Title: Os04g0423400 protein (Os04g0423400) in Oryza sativa

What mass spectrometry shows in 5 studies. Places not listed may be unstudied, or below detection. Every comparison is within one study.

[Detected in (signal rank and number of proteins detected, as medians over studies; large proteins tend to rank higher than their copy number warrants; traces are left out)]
* seedling: #1900 of 4200 (1 study)
* leaf: #2900 of 7500 (3 studies, 720 to 3500)
* shoot: #2500 of 4300 (1 study)
* shoot (Oryza sativa with Rhizoctonia solani): #2700 of 4300 (1 study)

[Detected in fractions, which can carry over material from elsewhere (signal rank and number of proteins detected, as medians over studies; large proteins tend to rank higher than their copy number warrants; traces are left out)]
* shoot, extracellular vesicles (Oryza sativa with Rhizoctonia solani): #770 of 3300 (1 study)
* shoot, extracellular vesicles: #840 of 3900 (1 study)